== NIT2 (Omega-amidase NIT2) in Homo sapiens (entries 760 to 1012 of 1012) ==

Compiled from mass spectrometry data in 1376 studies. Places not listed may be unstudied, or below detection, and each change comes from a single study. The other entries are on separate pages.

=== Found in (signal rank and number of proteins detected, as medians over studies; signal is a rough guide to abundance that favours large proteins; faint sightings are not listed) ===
• HSB-2 cells [#1700 of 3300 (1 study)]
• adrenal medulla [#1500 of 2400 (1 study)]
• SU.86.86 cells [#2700 of 7900 (1 study)]
• amnion [#1400 of 2100 (1 study)]
• MKN45 cells [#1500 of 2400 (1 study)]
• dentate gyrus [#2100 of 4900 (1 study)]
• SaOS-2 cells [#2500 of 7000 (1 study)]
• CuFi-5 cells [#1800 of 3700 (1 study)]
• HPB-ALL cells [#1700 of 3200 (1 study)]
• WI-38 cells [#1500 of 2500 (1 study)]
• C1R cells [#1500 of 2200 (1 study)]
• hTERT-BJ-5ta fibroblasts [#1500 of 2300 (1 study)]
• trophectoderm stem cells [#1700 of 3000 (1 study)]
• myotubes [#1600 of 2500 (3 studies, 1400 to 1800)]
• CD8+ CAR-T cells [#2500 of 6400 (1 study)]
• C3A cells [#1800 of 3400 (1 study)]
• Huh7 xenograft tumor (Homo sapiens with Mus musculus) [#2100 of 4400 (1 study)]
• astrocytes (Homo sapiens with Human immunodeficiency virus 1 with Severe acute respiratory syndrome coronavirus 2) [#2300 of 5600 (1 study)]
• HFE145 cells [#1500 of 2400 (1 study)]
• P12-ICHIKAWA cells [#1800 of 3300 (1 study)]
• BxPC-3 cells [#1800 of 3300 (3 studies, 1100 to 1900)]
• CCRF-CEM cells [#1900 of 3600 (1 study)]
• Flp-In 293 cells [#2800 of 7700 (1 study)]
• dermal lymphatic endothelial cells [#2200 of 4600 (1 study)]
• olfactory mucosa [#1900 of 3300 (1 study)]
• H1944 cells [#1700 of 2700 (1 study)]
• NLF cells [#1900 of 3600 (1 study)]
• glioblastoma primary cells [#1800 of 3200 (1 study)]
• esophageal epithelium [#1600 of 2500 (1 study)]
• UT-7 cells [#2500 of 5900 (1 study)]
• B cells [#2200 of 4400 (2 studies, 1300 to 3100)]
• JeKo-1 cells [#2500 of 5500 (1 study)]
• embryonic stem cells [#2900 of 7200 (5 studies, 1300 to 3900)]
• ChiPS4 cells [#2100 of 3900 (1 study)]
• KARPAS-45 cells [#2000 of 3400 (1 study)]
• bone marrow stromal cells [#1800 of 2800 (2 studies, 1100 to 2600)]
• K562 cells [#2700 of 6200 (17 studies, middle half 2300 to 2800)]
• vertebra bone marrow [#2600 of 5400 (1 study)]
• H1975 cells [#1900 of 3000 (1 study)]
• fibroblastic foci [#1800 of 2700 (1 study)]
• pelvis bone marrow [#2600 of 5500 (1 study)]
• middle temporal gyrus [#2000 of 3200 (1 study)]
• 3D bone model [#2100 of 3300 (1 study)]
• cardiac microtissue [#2100 of 3300 (1 study)]
• HSC-6 cells [#2100 of 3200 (1 study)]
• aortic smooth muscle cells [#2700 of 5300 (1 study)]
• iPSC-derived cardiomyocyte differentiation culture [#2400 of 4400 (1 study)]
• sensorimotor cortex [#2100 of 3200 (1 study)]
• MO3.13 cells [#2100 of 3200 (1 study)]
• lung microvascular endothelial cells [#2600 of 4600 (1 study)]
• EGI-1 cells [#3000 of 5800 (1 study)]
• H9 embryonic stem cells [#2700 of 4600 (1 study)]
• NBL-S cells [#2500 of 3900 (1 study)]
• iPSC-derived cardiac cells [#3400 of 6800 (1 study)]
• OVCAR-8 cells [#3400 of 6300 (2 studies, 3100 to 3700)]
• bile duct [#2900 of 4600 (1 study)]
• Flp-In T-REx 293 cells [#4700 of 8300 (1 study)]
• TIG-3 cells [#4400 of 6700 (1 study)]

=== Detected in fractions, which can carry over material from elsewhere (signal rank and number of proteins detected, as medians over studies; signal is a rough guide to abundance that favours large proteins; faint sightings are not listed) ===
• liver, mitochondria [#83 of 520 (1 study)]
• MHCCLM3 cells, extracellular vesicles [#190 of 1500 (1 study)]
• LS1034 cells, culture medium [#380 of 5700 (1 study)]
• MHCC97L cells, extracellular vesicles [#200 of 1500 (1 study)]
• liver, S9 fraction [#150 of 850 (1 study)]
• seminal plasma, extracellular vesicles [#260 of 2200 (1 study)]
• primary hepatocytes, culture medium [#180 of 870 (1 study)]
• breast adipose tissue, extracellular vesicles [#360 of 2300 (1 study)]
• LNCaP cells, extracellular vesicles [#480 of 3800 (1 study)]
• U937 cells, culture medium [#360 of 2100 (1 study)]
• pancreatic ductal adenocarcinoma cells, secretome [#440 of 3100 (1 study)]
• fibroblasts, cytosol [#630 of 6100 (1 study)]
• THP-1 cells, culture medium [#370 of 2000 (1 study)]
• fibroblasts, cytosol (Homo sapiens with Murine respirovirus) [#650 of 5900 (1 study)]
• pancreatic cancer cell lines, culture medium [#550 of 4100 (1 study)]
• PANC-1 cells, culture medium [#380 of 1600 (1 study)]
• liver, RIPA-soluble fraction [#470 of 2200 (1 study)]
• MDA-MB-231 cells, cytosol [#660 of 4200 (1 study)]
• lung cancer cell lines, culture medium [#660 of 4100 (1 study)]
• HEK293F cells, cytoplasm [#800 of 5700 (1 study)]
• cancer-associated fibroblasts, culture medium [#670 of 4100 (1 study)]
• Jurkat cells, extracellular vesicles [#680 of 4100 (2 studies, 600 to 770)]
• MDA-MB-231 cells, culture medium [#570 of 2800 (2 studies, 530 to 620)]
• engineered vascular tissue, soluble extract [#990 of 8100 (1 study)]
• retina, lysis buffer extract [#750 of 4400 (1 study)]
• bronchoalveolar lavage fluid, depleted of abundant proteins [#470 of 1700 (1 study)]
• colorectal cancer cell lines, culture medium [#730 of 4100 (1 study)]
• urine, extracellular vesicles [#610 of 2800 (2 studies, 560 to 660)]
• HT-29 cells, culture medium [#540 of 2200 (1 study)]
• angular gyrus, Sarkosyl-soluble fraction [#750 of 4000 (1 study)]
• Caco-2 cells, culture medium [#530 of 2000 (1 study)]
• HPDE cells, culture medium [#530 of 2000 (1 study)]
• liver, low-speed pellet [#720 of 3600 (1 study)]
• pancreatic stellate cells, culture medium [#560 of 2100 (1 study)]
• SH-SY5Y cells, mitochondria [#680 of 3000 (1 study)]
• BxPC-3 cells, culture medium [#640 of 2600 (1 study)]
• Expi293F cells, extracellular vesicles [#680 of 2900 (1 study)]
• HNSCC cell lines, culture medium [#710 of 3000 (1 study)]
• LoVo cells, culture medium [#600 of 2100 (1 study)]
• engineered vascular tissue, ECM-enriched extract (guanidine) [#1200 of 7800 (1 study)]
• naive pluripotent stem cells, chromatin [#1000 of 5600 (1 study)]
• angular gyrus, sarkosyl-insoluble fraction [#1200 of 7500 (1 study)]
• MDA-MB-468 cells, culture medium [#720 of 2400 (1 study)]
• iPSC-derived astrocytes, culture medium [#820 of 3100 (1 study)]
• HCT116 cells, cytoplasm [#870 of 3200 (1 study)]
• white matter, extracellular vesicles [#920 of 3500 (1 study)]
• spinal cord, synaptoneurosomes [#1200 of 5500 (1 study)]
• LAPC-4 cells, extracellular vesicles [#1200 of 5600 (1 study)]
• amniotic fluid, extracellular vesicles [#1000 of 4100 (2 studies, 760 to 1300)]
• colorectal cancer organoids, culture medium [#990 of 3700 (1 study)]
• iPSC-derived astrocytes, extracellular vesicles [#1000 of 3600 (1 study)]
• bronchial epithelial cells, mucus [#1100 of 4000 (1 study)]
• liver, microsomes [#1100 of 3800 (1 study)]
• hippocampus, lysis buffer extract [#1200 of 4300 (1 study)]
• PC-3 cells, extracellular vesicles [#1100 of 3600 (1 study)]
• nasal epithelial cells, mucus [#1100 of 4000 (1 study)]
• retina, RIPA buffer extract [#1200 of 4600 (1 study)]
• IMR-90 cells, soluble fraction [#1500 of 7100 (1 study)]
• MDA-MB-231 cells, membranes [#1200 of 4300 (1 study)]
• foreskin fibroblasts, cytoplasm [#1500 of 5900 (1 study)]
• Huh7 cells, cytoplasm [#1600 of 5700 (1 study)]
• A549 cells, late endosomes (Homo sapiens with Influenza A virus) [#2100 of 7200 (1 study)]

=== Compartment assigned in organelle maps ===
• cytosol [U2OS cells, SGBS adipocytes, SGBS preadipocytes, THP-1 cells, iNeurons, HaCaT cells, iPSC-CMs, A549 cells]
• mitochondrion (UniProt gives cytoplasm) [MRC-5 cells, fibroblasts, HEK293 cells]

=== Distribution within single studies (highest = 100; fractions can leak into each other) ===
• hepatocytes 100, hepatic stellate cells 5, liver sinusoidal endothelial cells 4, Kupffer cells 3
• foreskin fibroblasts 100, embryoid bodies 50, induced pluripotent stem cells 48
• HT-29 cells 100, RKO cells 65, induced pluripotent stem cells 34
• foreskin fibroblasts 100, embryoid bodies 74, embryonic stem cells 55
• ME-1 cells 100, PLB-985 cells 59, OCI-AML2 cells 58, SIG-M5 cells 55, down to UT-7 cells 10
• SH-4 cells 100, SK-MEL-1 cells 76, SK-MEL-3 cells 72, A375 cells 70, down to RPMI-7951 cells 41
• MN-60 cells 100, NALL-1 cells 91, COG-LL-356h cells 90, COG-LL-394h cells 87, down to CCRF-CEM cells 41
• COR-L24 cells 100, KYSE-270 cells 97, TT cells 65, SU.86.86 cells 47
• HUVEC 100, iPSC-derived endothelial cells 65, induced pluripotent stem cells 22
• Jurkat cells 100, CAL-33 cells 81, SK-N-AS cells 61, HEK293T cells 25
• adipocytes 100, white adipose tissue 48, stromal vascular fraction 28
• RPE1 cells 100, U2OS cells 61, HCT116 cells 55, HEK293T cells 53
• SNU-182 cells 100, HuH-1 cells 93, PLC/PRF/5 cells 85, HuH-6 cells 80, down to HepG2 cells 45
• A431 cells 100, SK-MEL-2 cells 94, MCF7 cells 75, Jurkat cells 71, down to K562 cells 31
• Panc 10.05 cells 100, PANC-1 cells 84, SW1990 cells 80, AsPC-1 cells 59, down to MIA PaCa-2 cells 34
• LNCaP cells 100, RKO cells 62, Jurkat cells 47, GAMG cells 42, down to U2OS cells 10
• SNU-182 cells 100, HuH-1 cells 94, PLC/PRF/5 cells 85, Huh-6 cells 81, down to PH5CM-LTb1 cells 38
• PANC-1 and stellate cell co-culture 100, PANC-1 cells 91, pancreatic stellate cells 44
• JHOC-5 cells 100, NIH:OVCAR-3 cells 62, CaOV3 cells 54, SK-OV-3 cells 53, down to A2780 cells 35
• fractions of neural stem cells: cytosol 100, whole 81, nucleus 19
• NOMO-1 cells 100, MOLM-16 cells 46, K562 cells 25
• fractions of HEK293T cells: whole 100, microsomes 57, REEP5-positive ER membrane vesicles 38

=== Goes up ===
• human 22Rv1 prostate cancer cells | PeS-9 (4 µM, 48 h) vs DMSO vehicle | 1.7x (n=3)
• primary B cells isolated from human peripheral blood and cultured | EBV infection (7 days) vs uninfected | 1.4x (n=3)
• primary B cells isolated from human peripheral blood and cultured | EBV infection (14 days) vs uninfected | 1.5x (n=3)
• primary B cells isolated from human peripheral blood and cultured | EBV infection (28 days) vs uninfected | 1.4x (n=3)
• human Calu-3 cells | SARS-CoV-2 infection (24 h) vs mock | 1.6x (n=3)
• human cerebral organoids derived from stem cells | day 70 vs day 0 of differentiation | 1.5x (n=4)
• human cerebral organoids derived from stem cells | day 120 vs day 0 of differentiation | 1.7x (n=4)
• 10-week cortical organoids differentiated from human induced pluripotent stem cells vs human induced pluripotent stem cells (UCLiOO017-A-1 line) | cortical organoids (IDMA medium) vs undifferentiated iPSCs | 8.7x (n=3)
• 10-week cortical organoids differentiated from human induced pluripotent stem cells vs human induced pluripotent stem cells (UCLiOO017-A-1 line) | cortical organoids (BrainPhys medium) vs undifferentiated iPSCs | 7.2x (n=3)
• cultured human cells (FamC set) | Torin vs DMSO | 1.4x (n=4)
• adipocytes differentiated in culture from stromal vascular fraction cells of human subcutaneous adipose tissue | rosiglitazone vs solvent control | 2.6x (n=7)
• embryoid bodies differentiated from human H9 embryonic stem cells vs human H9 embryonic stem cells | embryoid body differentiation vs undifferentiated stem cells | 1.3x (n=3)
• embryoid bodies differentiated from human HS980 embryonic stem cells vs human HS980 embryonic stem cells | embryoid body differentiation vs undifferentiated stem cells | 1.7x (n=3)
• human H1944 lung adenocarcinoma cells grown after hormone deprivation | hydrocortisone (2.75 µM, 48 h) vs vehicle | 1.5x (n=3)
• human HCC827 lung adenocarcinoma cells | gefitinib-resistant HCC827/GR vs parental HCC827 | 6.2x (n=3)
• human HEK293 cells | formalin fixation vs fresh-frozen, 120 min heat incubation | 6.6x (n=4)
• mitoplasts from human HEK293 cells | ATPAF1, ATPAF2 and FMC1 triple knockout vs wild type | 1.6x (n=2)
• human HEK293T cells | MG132 vs DMSO in cysteine-free medium | 1.5x (n=4)
• human induced pluripotent stem cells undergoing hepatogenic differentiation | day 12 of hepatogenic differentiation vs day 0 undifferentiated | 2.3x (n=4)
• human induced pluripotent stem cells undergoing hepatogenic differentiation | day 12 of HC3X differentiation vs day 0 undifferentiated | 5.6x (n=4)
• human induced pluripotent stem cells undergoing hepatogenic differentiation | day 20 of HC3X differentiation vs day 0 undifferentiated | 6x (n=4)
• human hTERT RPE-1 retinal pigment epithelial cells | ionizing radiation-induced senescence vs proliferating cells | 1.5x (n=4)
• human Huh7 cells | 10 µM DUBTAC A1 (48 h) vs DMSO | 1.6x (n=3)
• proliferative early-passage human IMR90 lung fibroblasts | Inflachromene (5 days) vs untreated | 1.5x (n=3)
• induced hepatocytes differentiated from human iPSCs in culture vs human induced pluripotent stem cells | induced hepatocytes vs iPSCs, both control | 2.4x (n=5)
• human hiPSC-derived Ngn2-induced neurons vs human hiPSCs | Ngn2-induced neurons (18 days) vs hiPSCs | 1.9x (n=2)
• H9 human embryonic stem cells differentiating into induced neurons by NGN2 induction | day 2 vs day 0 of neuronal differentiation | 1.4x (n=2)
• H9 human embryonic stem cells differentiating into induced neurons by NGN2 induction | day 4 vs day 0 of neuronal differentiation | 1.7x (n=2)
• H9 human embryonic stem cells differentiating into induced neurons by NGN2 induction | day 6 vs day 0 of neuronal differentiation | 1.9x (n=2)
• H9 human embryonic stem cells differentiating into induced neurons by NGN2 induction | day 8 vs day 0 of neuronal differentiation | 2.1x (n=2); this study has 2 more such comparisons
• human iPSC-derived NGN2-induced glial-free excitatory neurons (igNeurons) differentiated from iPSCs | 9 days of differentiation vs undifferentiated iPSCs | 3x (n=3)
• human iPSC-derived NGN2-induced glial-free excitatory neurons (igNeurons) differentiated from iPSCs | day 40 neurons vs undifferentiated iPSCs | 3.7x (n=3)
• human iPSC-derived cells carrying doxycycline-inducible NGN2, cultured feeder-free | day 7 of neuronal induction vs undifferentiated iPSCs | 1.8x (n=3)
• human iPSC-derived cardiomyocytes | day 60 vs day 5 of maturation, wild type | 3.1x (n=3)
• human iPSC-derived cardiomyocytes | day 60 vs day 5 of maturation, cTnC D65A mutant | 3.6x (n=3)
• human iPSC-derived endothelial cells vs human induced pluripotent stem cells | iPSC-derived endothelial cells (day 21) vs undifferentiated iPSCs | 3.1x (n=3)
• human induced pluripotent stem cells differentiated into keratinocytes in culture | day 17 of differentiation vs day 0 | 3.2x (n=5)
• human KOLF2.1J iPSCs differentiated into neurons in culture | day 21 of neuronal differentiation vs undifferentiated iPSCs | 1.7x (n=5)
• human KOLF2.1J iPSCs differentiated into neurons in culture | day 28 of neuronal differentiation vs undifferentiated iPSCs | 1.9x (n=5)
• human Ff-I01 iPSCs differentiated into hepatocyte-like cells in 2D culture | day 17 of differentiation vs day 0 iPSCs | 2x (n=2)
• human Ff-I01 iPSCs differentiated into hepatocyte-like cells in 2D culture | day 21 of differentiation vs day 0 iPSCs | 3x (n=3)
• human K562 cells | HSP90beta knockout vs empty vector | 3.2x (n=5)
• fresh-frozen tumour tissue from patients with liver or bile duct cancers | hepatocellular carcinoma vs intrahepatic cholangiocarcinoma on normal liver | 2.5x (n=6)
• human LUHMES cells differentiated towards neurons in culture | day 15 of differentiation vs day 0, wild type | 2.4x (n=3)
• human MCF-7 breast cancer cells FACS-sorted from 3D spheroids | co-culture with neural progenitor cells vs spheroids alone | 1.3x (n=4)
• human MDA-MB-231 breast cancer cells | palbociclib (7 days) vs DMSO, in serum-containing medium | 1.4x (n=2)
• human MDA-MB-231 breast cancer cells | palbociclib (7 days) vs DMSO, serum-free medium for the last 24 h | 1.4x (n=3)
• primary human myotubes differentiated in culture from skeletal muscle myoblasts in serum-free medium | day 10 vs day 1 of differentiation, with IGF1 | 1.7x (n=4)
• hSYN1::dTomato-positive cells FACS-sorted from telencephalic organoids grown from human H9 dual reporter stem cells | day 120 vs day 40 in hSYN1::dTomato+ neurons | 1.4x (n=3)
• human OE33 oesophageal adenocarcinoma cells | radioresistant OE33R vs parental radiosensitive OE33P | 1.5x (n=4)
• human ReNcell neural stem cells differentiated into neurons | day 18 vs day 0 of neuronal induction, 2D culture | 1.4x (n=2)
• human SH-SY5Y neuroblastoma cells | differentiation for 10 days vs undifferentiated, wild type | 1.7x (n=3)
• sonicate fluid from arthroplasty components removed at revision surgery from people | periprosthetic joint infection vs non-infectious arthroplasty failure | 2x (n=24)
• human pluripotent stem cells differentiating into cerebral organoids | 8 days vs 0 min of differentiation | 1.8x (n=4)
• human SW620 colorectal cancer cells | oxaliplatin vs untreated, both with OGT knockdown | 2.2x (n=3)
• post-mortem middle temporal lobe grey matter from human donors | early-onset Alzheimer's disease vs age-matched cognitively unimpaired younger controls | 1.9x (n=11)
• human TIG-3 diploid fibroblast lines | c-Myc transformation vs hTERT/SV40 immortalized cells | 1.6x (n=3)

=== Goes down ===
• extracellular vesicles isolated from human amniotic fluid | term vs second trimester gestation | 1.9x (n=6)
• ascending colon biopsies from pediatric patients | ulcerative colitis affected area vs control | 1.8x (n=30)
• esophageal biopsies from humans | Barrett's esophagus vs normal esophagus | 2.1x (n=5)
• human HEK293T cells | chronic heat stress 39 °C for 4 days vs 37 °C, wild type | 1.5x (n=3)
• FBXO31-knockout human HEK293T cells carrying Shield-1-inducible DD-FLAG-FBXO31 | FBXO31 D334N vs wild-type FBXO31, both induced with Shield-1 for 12 h | 1.6x (n=3)
• immature hepatocytes (day 16 of differentiation) derived from human embryonic stem cells | HNF4A DNA-binding domain deletion vs wild type, at day 16 | 1.6x (n=4)
• human HFFF-TERT fibroblasts | MG132 (from 2 h after infection) vs no MG132, in vaccinia virus infection at 12 h | 1.4x (n=3)
• human induced pluripotent stem cells 201B7 vs human dermal fibroblasts HDF1388 in culture | iPSC 201B7 vs parental dermal fibroblasts | 2.4x (n=3)
• infrarenal abdominal aorta tissue from human adults | aneurysm tissue without thrombus vs control aorta | 1.7x (n=5)
• human Ff-I01 iPSCs differentiated into hepatocyte-like cells in 2D culture | day 4 of differentiation vs day 0 iPSCs | 1.4x (n=2)
• human Ff-I01 iPSCs differentiated into hepatocyte-like cells in 2D culture | day 7 of differentiation vs day 0 iPSCs | 1.7x (n=3)
• human Ff-I01 iPSCs differentiated into hepatocyte-like cells in 2D culture | day 9 of differentiation vs day 0 iPSCs | 1.4x (n=3)
• adjacent non-tumour kidney tissue from patients with chromophobe renal cell carcinoma | chromophobe renal cell carcinoma tumour vs adjacent healthy kidney tissue | 5.2x (n=10)
• liver tissue from patients with hepatocellular carcinoma | hepatocellular carcinoma tumor vs adjacent non-tumor tissue | 3.6x (n=124)
• liver tissue of hepatocellular carcinoma patients | hepatocellular carcinoma tumor vs matched adjacent non-tumor tissue | 2.5x (n=8)
• formalin-fixed paraffin-embedded liver tissue from patients with hepatocellular carcinoma | lymphocyte-rich hepatocellular carcinoma vs adjacent normal tissue | 3.1x (n=13)
• immune cell-depleted cell pellets (tumor, hepatocyte and stromal cells) from liver tissue of patients with hepatocellular carcinoma | hepatocellular carcinoma tumor vs adjacent non-tumorous liver | 2x (n=29)
• RIPA-soluble protein fraction of human liver tissue | severe alcohol-related hepatitis vs healthy liver | 2.5x (n=11)
• RIPA-soluble protein fraction of human liver tissue | alcohol-related cirrhosis vs healthy liver | 1.8x (n=11)
• RIPA-insoluble protein fraction of human liver tissue | severe alcohol-related hepatitis vs healthy liver | 1.7x (n=11)
• human MDA-MB-231 breast cancer cells vs human MCF-10A breast epithelial cells | MDA-MB-231 triple-negative breast cancer cells vs non-tumorigenic MCF-10A cells | 1.6x (n=9)
• mitochondria isolated from COX4I1-knockout human MOLM-13 leukemia cells | wild-type COX4I1 cDNA vs empty vector | 1.3x (n=3)
• human ReNcell neural stem cells differentiated into neurons | day 8 vs day 0 of neuronal induction, 3D culture | 1.4x (n=2)
• human ReNcell neural stem cells differentiated into neurons | day 18 vs day 0 of neuronal induction, 3D culture | 1.5x (n=2)

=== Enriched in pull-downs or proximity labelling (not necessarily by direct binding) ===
• WEL028 probe streptavidin pull-downs from human HL-60 cells differentiated towards macrophages with PMA (16 nM, 48 h) | WEL028 (1 µM, 48 h) probe pull-down vs DMSO vehicle, FES S700C knock-in | quantified only in S700C WEL028 (n=3)
• XO44 probe pull-downs from human MV4-11 cells | 1 µM XO44 probe vs no probe (DMSO only) | 4.5x (n=2)

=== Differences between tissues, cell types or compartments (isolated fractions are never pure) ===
• Homo sapiens | primary adipocytes vs stromal vascular fraction | 3.3x higher (n=7)
• extracellular vesicles isolated by density gradient from postmortem brain tissue of individuals with Alzheimer's disease | density fraction 4 (endo-lysosomal-enriched EVs) vs fraction 1 (plasma membrane-enriched EVs) | 1.6x lower (n=8)
• extracellular vesicles isolated by density gradient from postmortem brain tissue of individuals with Alzheimer's disease | density fraction 7 (mitochondria-enriched EVs) vs fraction 4 (endo-lysosomal-enriched EVs) | 1.5x lower (n=8)
• archival FFPE triple-negative breast cancer tissue, laser-microdissected cellular neighborhoods | immune-enriched vs tumor-enriched cellular neighborhood | 1.5x lower (n=4)
• Homo sapiens CD4+ T cells | nucleus vs cytosol, resting cells | 6.1x lower (n=3)
• Homo sapiens CD4+ T cells | membrane/organelle fraction vs cytosol, resting cells | 3.1x lower (n=3)
• cortical brain tissue of healthy adult humans | isolated cerebral vessels vs bulk cortical tissue | 3.9x lower (n=4)
• Homo sapiens cultured cells | nucleus vs cytoplasm in mock-infected cells | quantified only in mock cytoplasm (n=4)
• laser-capture microdissected formalin-fixed lung tissue from humans | fibroblastic foci vs IPF alveoli | 2.3x lower (n=12)
• Homo sapiens | fibroblasts vs iPSCs | 2.1x higher (n=3)
• Homo sapiens | foreskin fibroblasts vs H9 embryonic stem cells | 1.8x higher (n=3)
• Homo sapiens | foreskin fibroblasts vs HS980 embryonic stem cells | 1.4x higher (n=3)
• Homo sapiens HEK293F cells | nuclear fraction vs cytoplasmic fraction | 11x lower (n=4)
• human HEK293T cells expressing cleavable epitope-tagged REEP5 | microsomes vs cell lysate | 1.8x lower (n=3)
• Homo sapiens | hepatic stellate cells vs hepatocytes | 15x lower (n=3)
• Homo sapiens | HT-29 cells vs iPSCs | 2.9x higher (n=3)
• Homo sapiens | Huh-7 Lunet hepatoma cells vs HEK293 cells | 2x higher (n=4)
• Homo sapiens | HUVECs vs iPSCs | 4.2x higher (n=3)
• Homo sapiens | hiPS cells vs HEK293 cells, both carrying inducible KRAB-dCas9 | 2.3x lower (n=3)
• Homo sapiens | liver sinusoidal endothelial cells vs hepatocytes | 20x lower (n=3)
• Homo sapiens | MCF-7 vs HEK293 cells | 2.5x higher (n=3)
• human neural stem cells | nucleus vs whole cell input | 4.2x lower (n=4)
• human neural stem cells | nucleus vs cytosol | 5.2x lower (n=4)
• Homo sapiens | PC3 vs 22RV1 cells, both vehicle controls in full medium | 1.6x higher (n=2)
• Homo sapiens | RKO cells vs iPSCs | 1.9x higher (n=3)
• Homo sapiens | whole adipose tissue vs stromal vascular fraction | 1.7x higher (n=7)